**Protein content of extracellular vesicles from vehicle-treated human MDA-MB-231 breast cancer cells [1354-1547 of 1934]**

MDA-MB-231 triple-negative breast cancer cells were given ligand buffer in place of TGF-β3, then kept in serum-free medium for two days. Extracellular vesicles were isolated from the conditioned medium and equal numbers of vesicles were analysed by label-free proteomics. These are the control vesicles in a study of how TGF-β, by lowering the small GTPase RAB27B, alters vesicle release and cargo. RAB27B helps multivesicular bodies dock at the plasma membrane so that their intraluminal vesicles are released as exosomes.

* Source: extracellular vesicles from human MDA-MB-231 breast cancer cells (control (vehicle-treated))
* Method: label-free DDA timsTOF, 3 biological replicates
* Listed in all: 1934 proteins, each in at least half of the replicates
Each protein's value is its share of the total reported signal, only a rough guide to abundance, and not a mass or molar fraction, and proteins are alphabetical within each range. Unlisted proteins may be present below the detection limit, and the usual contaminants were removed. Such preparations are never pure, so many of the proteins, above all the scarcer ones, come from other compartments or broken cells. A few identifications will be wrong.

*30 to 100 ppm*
gene name	protein	annotated in
A0A0U1RQC9	Cellular tumor antigen p53	
ABCC4	ATP-binding cassette sub-family C member 4	basolateral cell membrane and apical cell membrane
ABI1	Abl interactor 1	cytoplasm and nucleus
ACTL6A	Actin-like protein 6A	nucleus
ACTR10	Actin-related protein 10	cytoplasm and cytoskeleton
ACTR1B	Beta-centractin	cytoplasm and cytoskeleton
ADK	Adenosine kinase	nucleus and cytoplasm
AHCYL1/AHCYL2	S-adenosylhomocysteine hydrolase-like protein 1	endoplasmic reticulum and cytoplasm
ANOS1	Anosmin-1	cell membrane and secreted
AOC1	Diamine oxidase [copper-containing]	secreted and extracellular space
AP1B1	AP-1 complex subunit beta-1	Golgi and cytoplasmic vesicle
ARHGAP17	Rho GTPase-activating protein 17	membrane and cytoplasm
ARHGEF2	Rho guanine nucleotide exchange factor 2	cytoplasm and cytoskeleton
ARPC1B	Actin-related protein 2/3 complex subunit 1B	cytoplasm and cytoskeleton
ATP11C	Phospholipid-transporting ATPase IG	cell membrane and endoplasmic reticulum
ATP5F1B	ATP synthase F(1) complex subunit beta, mitochondrial	mitochondrion
ATP6V1H	V-type proton ATPase subunit H	cytoplasmic vesicle and clathrin-coated vesicle membrane
BAG5	BAG family molecular chaperone regulator 5	
BAG6	Large proline-rich protein BAG6	cytoplasm and cytosol
BLVRB	Flavin reductase (NADPH)	cytoplasm
BTN2A1/BTN2A2	Butyrophilin subfamily 2 member A1	membrane
CBR3	Carbonyl reductase [NADPH] 3	cytoplasm
CCAR2	Cell cycle and apoptosis regulator protein 2	nucleus and cytoplasm
CCDC80	Coiled-coil domain-containing protein 80	secreted and extracellular space
CD2AP	CD2-associated protein	cytoplasm and cytoskeleton
CKB	Creatine kinase B-type	cytoplasm and cytosol
CLIP1	CAP-Gly domain-containing linker protein 1	cytoplasm and cytoskeleton
CNN2	Calponin-2	
COL7A1	Collagen alpha-1(VII) chain	secreted and extracellular space
COPZ1	Coatomer subunit zeta-1	cytoplasm and Golgi
CPD	Carboxypeptidase D	cell membrane
CSPG4	Chondroitin sulfate proteoglycan 4	cell membrane and apical cell membrane
CYB5R3	NADH-cytochrome b5 reductase 3	endoplasmic reticulum and mitochondrion
DDX46	Probable ATP-dependent RNA helicase DDX46	nucleus and cajal body
DHX30	ATP-dependent RNA helicase DHX30	cytoplasm and mitochondrion
DIAPH3	Protein diaphanous homolog 3	cytoplasm and nucleus
DIS3	Exosome complex exonuclease RRP44	cytoplasm and nucleus
DNAJC13	DnaJ homolog subfamily C member 13	early endosome and early endosome membrane
DNMT1	DNA (cytosine-5)-methyltransferase 1	nucleus
DOCK9	Dedicator of cytokinesis protein 9	endomembrane system
DST	Dystonin	cytoplasm and cytoskeleton
DTYMK	Thymidylate kinase	
EEF1A2	Elongation factor 1-alpha 2	endoplasmic reticulum
EEF1E1	Eukaryotic translation elongation factor 1 epsilon-1	cytoplasm and cytosol
EIF5	Eukaryotic translation initiation factor 5	cytoplasm
EPB41L5	Band 4.1-like protein 5	cytoplasm and cell junction
EXOC4	Exocyst complex component 4	midbody and midbody ring
F13A1	Coagulation factor XIII A chain	cytoplasm and secreted
FABP5	Fatty acid-binding protein 5	cytoplasm and nucleus
FAM98A	Protein FAM98A	
FAT4	Protocadherin Fat 4	membrane
FGFRL1	Fibroblast growth factor receptor-like 1	membrane
FHL1	Four and a half LIM domains protein 1	cytoplasm and nucleus
FNDC3B	Fibronectin type III domain-containing protein 3B	membrane
FRMD6	FERM domain-containing protein 6	cytoplasm and cell membrane
FSCN1	Fascin	cytoplasm and cytosol
FUS	RNA-binding protein FUS	nucleus
GALC	Galactocerebrosidase	lysosome
GALNT2	Polypeptide N-acetylgalactosaminyltransferase 2	Golgi and secreted
GLRX3	Glutaredoxin-3	cytoplasm and cytosol
GLT8D1	Glycosyltransferase 8 domain-containing protein 1	membrane
GLUD1/GLUD2	Glutamate dehydrogenase 1, mitochondrial	mitochondrion and endoplasmic reticulum
GNAO1	Guanine nucleotide-binding protein G(o) subunit alpha	cell membrane and membrane
GNAQ	Guanine nucleotide-binding protein G(q) subunit alpha	cell membrane and Golgi
GNE	Bifunctional UDP-N-acetylglucosamine 2-epimerase/N-acetylmannosamine kinase	cytoplasm and cytosol
GSR	Glutathione reductase, mitochondrial	mitochondrion and cytoplasm
GYS1	Glycogen [starch] synthase, muscle	
HDLBP	High density lipoprotein binding protein (Vigilin), isoform CRA_a	
HGFAC	Hepatocyte growth factor activator serine protease	secreted
HMGCS1	Hydroxymethylglutaryl-CoA synthase, cytoplasmic	cytoplasm
HNRNPR	Heterogeneous nuclear ribonucleoprotein R	nucleus and microsome
HYCC1	Hyccin	cytoplasm and cytosol
IFNGR1	Interferon gamma receptor 1	cell membrane
IGFBP4	Insulin-like growth factor-binding protein 4	secreted
ISG15	Ubiquitin-like protein ISG15	cytoplasm and secreted
ITGA1	Integrin alpha-1	membrane
KCTD12	BTB/POZ domain-containing protein KCTD12	presynaptic cell membrane and postsynaptic cell membrane
KIF11	Kinesin-like protein KIF11	cytoplasm and cytoskeleton
KTN1	Kinectin	endoplasmic reticulum
LIMS1	LIM and senescent cell antigen-like-containing domain protein 1	cell junction and focal adhesion
LRCH1	Leucine-rich repeat and calponin homology domain-containing protein 1	cytoplasm
LSS	Lanosterol synthase	endoplasmic reticulum
LTBP1	Latent-transforming growth factor beta-binding protein 1	secreted and extracellular space
LTBP2	Latent-transforming growth factor beta-binding protein 2	secreted and extracellular space
LUC7L	Putative RNA-binding protein Luc7-like 1	
LUC7L3	Luc7-like protein 3	nucleus
MATR3	Matrin-3	nucleus
MMS19	MMS19 nucleotide excision repair protein homolog	nucleus and cytoplasm
MTA1/MTA3	Metastasis-associated protein MTA1	nucleus and cytoplasm
MTA2	Metastasis-associated protein MTA2	nucleus
NAP1L4	Nucleosome assembly protein 1-like 4	nucleus and cytoplasm
NASP	Nuclear autoantigenic sperm protein	cytoplasm and nucleus
NCEH1	Neutral cholesterol ester hydrolase 1	cell membrane and microsome
NDFIP2	NEDD4 family-interacting protein 2	endosome membrane and Golgi
NDNF	Protein NDNF	secreted
NIF3L1	NIF3-like protein 1	cytoplasm and nucleus
NIT2	Omega-amidase NIT2	cytoplasm
NSUN2	RNA cytosine C(5)-methyltransferase NSUN2	nucleus and nucleolus
NTMT1	N-terminal Xaa-Pro-Lys N-methyltransferase 1	nucleus
NUP93	Nuclear pore complex protein Nup93	nucleus and nuclear pore complex
NUTF2	Nuclear transport factor 2	cytoplasm and cytosol
OAT	Ornithine aminotransferase, mitochondrial	mitochondrion
OSTF1	Osteoclast-stimulating factor 1	cytoplasm
OXSR1	Serine/threonine-protein kinase OSR1	cytoplasm
PABPC4	Polyadenylate-binding protein 4	cytoplasm
PAPSS2	Bifunctional 3'-phosphoadenosine 5'-phosphosulfate synthase 2	
PDAP1	28 kDa heat- and acid-stable phosphoprotein	
PDGFC	Platelet-derived growth factor C	cytoplasm and cytosol
PFDN5	Prefoldin subunit 5	nucleus and cytoplasm
PFKL	ATP-dependent 6-phosphofructokinase, liver type	cytoplasm
PGLS	6-phosphogluconolactonase	cytoplasm
PGM1	Phosphoglucomutase-1	cytoplasm
PGM3	Phosphoacetylglucosamine mutase	
PHLDA2	Pleckstrin homology-like domain family A member 2	cytoplasm and membrane
PHPT1	14 kDa phosphohistidine phosphatase	cytoplasm
PICALM	Phosphatidylinositol-binding clathrin assembly protein	cell membrane and membrane
PIP4P1	Type 1 phosphatidylinositol 4,5-bisphosphate 4-phosphatase	late endosome membrane and lysosome
PIP5K1A/PIPSL	Phosphatidylinositol 4-phosphate 5-kinase type-1 alpha	cell membrane and cytoplasm
PLAA	Phospholipase A-2-activating protein	nucleus and cytoplasm
PLCD3	1-phosphatidylinositol 4,5-bisphosphate phosphodiesterase delta-3	membrane and cytoplasm
PLCG1	1-phosphatidylinositol 4,5-bisphosphate phosphodiesterase gamma-1	cell projection and lamellipodium
PLK1	Serine/threonine-protein kinase PLK1	nucleus and chromosome
PLXNA1	Plexin-A1	cell membrane
PPIB	Peptidyl-prolyl cis-trans isomerase B	virion and endoplasmic reticulum
PPP1R7	Protein phosphatase 1 regulatory subunit 7	nucleus
PRC1	Protein regulator of cytokinesis 1	nucleus and cytoplasm
PRKCI	Protein kinase C iota type	cytoplasm and membrane
PSME1	Proteasome activator complex subunit 1	
PSMG1	Proteasome assembly chaperone 1	cytoplasm and endoplasmic reticulum
PTPN1	Tyrosine-protein phosphatase non-receptor type 1	endoplasmic reticulum
PTPN23	Tyrosine-protein phosphatase non-receptor type 23	nucleus and cytoplasm
PTPRK	Receptor-type tyrosine-protein phosphatase kappa	cell junction and adherens junction
RAB23	Ras-related protein Rab-23	cell membrane and cytoplasm
RAB3GAP1	Rab3 GTPase-activating protein catalytic subunit	cytoplasm and endoplasmic reticulum
RABGAP1	Rab GTPase-activating protein 1	cytoplasm and cytosol
RANBP9	Ran-binding protein 9	cytoplasm and nucleus
RAP2C	Ras-related protein Rap-2c	cytoplasm and recycling endosome membrane
RNF114	E3 ubiquitin-protein ligase RNF114	cytoplasm and nucleus
RO60	RNA-binding protein RO60	cytoplasm
ROR1	Inactive tyrosine-protein kinase transmembrane receptor ROR1	membrane and cell projection
RPS29	Small ribosomal subunit protein uS14	cytoplasm and cytosol
RRBP1	Ribosome-binding protein 1	endoplasmic reticulum
SAMHD1	Deoxynucleoside triphosphate triphosphohydrolase SAMHD1	nucleus and chromosome
SBDS	Ribosome maturation protein SBDS	cytoplasm and nucleus
SCAMP1	Secretory carrier-associated membrane protein 1	Golgi and recycling endosome membrane
SCFD1	Sec1 family domain-containing protein 1	cytoplasm and endoplasmic reticulum
SEC23IP	SEC23-interacting protein	cytoplasmic vesicle and copii-coated vesicle membrane
SEC24A	Protein transport protein Sec24A	cytoplasmic vesicle and copii-coated vesicle membrane
SEC24B	Protein transport protein Sec24B	cytoplasmic vesicle and copii-coated vesicle membrane
SEC24D	Protein transport protein Sec24D	cytoplasmic vesicle and copii-coated vesicle membrane
SEMA3C	Semaphorin-3C	secreted
SEMA6B	Semaphorin-6B	cell membrane
SERPINB1	Leukocyte elastase inhibitor	secreted and cytoplasm
SERPINB6	Serpin B6	cytoplasm
SF3A3	Splicing factor 3A subunit 3	nucleus
SH3GLB1	Endophilin-B1	cytoplasm and Golgi
SHISA2	Protein shisa-2 homolog	endoplasmic reticulum
SKIC8	Superkiller complex protein 8	nucleus and cytoplasm
SLC4A7	Sodium bicarbonate cotransporter 3	basolateral cell membrane and apical cell membrane
SNRPA1	U2 small nuclear ribonucleoprotein A'	nucleus
SPR	Sepiapterin reductase	cytoplasm
SRPK1/SRPK3	SRSF protein kinase 1	cytoplasm and nucleus
SRRM2	Serine/arginine repetitive matrix protein 2	nucleus
SRSF6	Serine/arginine-rich splicing factor 6	nucleus
STAT3	Signal transducer and activator of transcription 3	cytoplasm and nucleus
STUB1	E3 ubiquitin-protein ligase CHIP	cytoplasm and nucleus
STX6	Syntaxin-6	Golgi and recycling endosome membrane
TAOK3	Serine/threonine-protein kinase TAO3	cytoplasm and cell membrane
TARDBP	TAR DNA-binding protein 43	nucleus and cytoplasm
TBCB	Tubulin-folding cofactor B	cytoplasm and cytoskeleton
THSD4	Thrombospondin type-1 domain-containing protein 4	secreted and extracellular space
TJP2	Tight junction protein 2	cell junction and adherens junction
TMED7	Transmembrane emp24 domain-containing protein 7	endoplasmic reticulum and Golgi
TMEM214	Transmembrane protein 214	endoplasmic reticulum
TMEM30A	Cell cycle control protein 50A	membrane and cell membrane
TMEM59	Transmembrane protein 59	late endosome membrane and lysosome
TRAF2	TNF receptor-associated factor 2	cytoplasm
TRIP10	Cdc42-interacting protein 4	cytoplasm and cytoskeleton
TUBG1/TUBG2	Tubulin gamma-1 chain	cytoplasm and cytoskeleton
TWF2	Twinfilin-2	cytoplasm and cytoskeleton
TXNDC5	Thioredoxin domain-containing protein 5	endoplasmic reticulum
UBA6	Ubiquitin-like modifier-activating enzyme 6	
UNC13D	Protein unc-13 homolog D	cytoplasm and membrane
USP14	Ubiquitin carboxyl-terminal hydrolase 14	cytoplasm and cell membrane
USP7	Ubiquitin carboxyl-terminal hydrolase 7	nucleus and cytoplasm
USP9X/USP9Y	Ubiquitin carboxyl-terminal hydrolase 9X	cytoplasm and cytosol
UXS1	UDP-glucuronic acid decarboxylase 1	Golgi
VANGL1	Vang-like protein 1	cell membrane
VLDLR	Very low-density lipoprotein receptor	cell membrane and membrane
WDFY1	WD repeat and FYVE domain-containing protein 1	early endosome
WNT5B/WNT5A	Protein Wnt-5b	secreted and extracellular space
XPO5	Exportin-5	nucleus and cytoplasm
ZFPL1	Zinc finger protein-like 1	Golgi
ZZEF1	Zinc finger ZZ-type and EF-hand domain-containing protein 1	